## Uncharacterized protein (MRPL47) in Gallus gallus

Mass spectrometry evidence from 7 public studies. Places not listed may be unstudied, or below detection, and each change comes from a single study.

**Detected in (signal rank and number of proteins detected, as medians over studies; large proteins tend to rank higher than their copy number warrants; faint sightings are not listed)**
- chondrogenic micromass culture — #1800 of 5900 (1 study)
- midbrain — #1800 of 5800 (1 study)
- liver — #2200 of 5300 (1 study)
- DT40 cells — #2900 of 5100 (2 studies, 2800 to 3100)
- bursa of Fabricius (Gallus gallus with Reticuloendotheliosis virus) — #3500 of 5600 (1 study)

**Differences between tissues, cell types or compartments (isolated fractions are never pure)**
- Gallus gallus embryo cells; migrasomes (trypsin) vs cell body: 2.1× higher (n=2)